Title: SRC (Tyrosine-protein kinase) in Canis lupus

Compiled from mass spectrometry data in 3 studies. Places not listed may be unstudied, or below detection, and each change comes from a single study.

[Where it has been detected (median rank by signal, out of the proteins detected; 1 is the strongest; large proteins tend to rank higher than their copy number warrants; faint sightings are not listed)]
endothelial colony-forming cells: no. 3000 of 7200 (1 study)

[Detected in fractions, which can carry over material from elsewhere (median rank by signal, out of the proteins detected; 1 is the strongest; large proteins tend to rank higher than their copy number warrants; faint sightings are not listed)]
dog uterine stromal cells, extracellular vesicles: no. 530 of 2200 (1 study)

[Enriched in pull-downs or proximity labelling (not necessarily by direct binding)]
Pals1-APEX2-EGFP (0 min) vs NES-APEX2 control [streptavidin pull-downs of APEX2 proximity-labelled proteins from MDCK-II cells]: 2.9× (n=4)